# Homo sapiens TRIM31 (E3 ubiquitin-protein ligase TRIM31)

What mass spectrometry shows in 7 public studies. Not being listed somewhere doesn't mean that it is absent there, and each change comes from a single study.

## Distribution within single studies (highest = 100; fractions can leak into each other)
* HuH-1 cells 100, PLC/PRF/5 cells 8, Huh7 cells 2, HepG2 cells 1

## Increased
* interferon gamma (600 ng/ml, 48 h) vs DMSO vehicle control, in colorectal cancer patient-derived organoid cells expanded in culture: 5x (n=3)
* LPS and flagellin (3 h) vs untreated, in preterm infant-derived intestinal epithelial organoid monolayers: 1.5x (n=30)
* IFN-γ (24 h) vs no IFN-γ, both with negative control siRNA, in human NCI-H1944 lung adenocarcinoma cells: 1.5x (n=3)
* IFN-γ (48 h) vs no IFN-γ, both with negative control siRNA, in human NCI-H1944 lung adenocarcinoma cells: 1.3x (n=3)
* IFN-γ (24 h) vs no IFN-γ, both with PTP4A1 siRNA, in human NCI-H1944 lung adenocarcinoma cells: 1.9x (n=3)
* IFN-γ (48 h) vs no IFN-γ, both with PTP4A1 siRNA, in human NCI-H1944 lung adenocarcinoma cells: 1.5x (n=3)

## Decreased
* hepatocellular carcinoma tumor vs adjacent non-tumor tissue, in liver tissue from patients with hepatocellular carcinoma: 2.1x (n=124)

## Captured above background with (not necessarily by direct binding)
* PRICKLE3 miniTurboID vs miniTurboID alone, in streptavidin pull-downs of biotinylated proteins from human HEK293 T-REx cells expressing miniTurboID-V5: quantified only in PRICKLE3 bait (n=5)